S-layer protein (TIGR01564 family) (MMP0569) in Methanococcus maripaludis

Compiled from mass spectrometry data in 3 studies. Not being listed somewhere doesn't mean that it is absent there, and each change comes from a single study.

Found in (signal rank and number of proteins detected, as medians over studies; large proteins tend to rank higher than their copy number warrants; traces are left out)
- cultured cells	no. 400 of 730 (3 studies, 380 to 700)
- cultured cells (Methanococcus maripaludis with Desulfovibrio vulgaris)	no. 1400 of 3000 (1 study)

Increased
- syntrophic coculture of Methanococcus maripaludis and Desulfovibrio vulgaris | HR2 coculture sample 1000 vs ancestral coculture | 2x (n=5)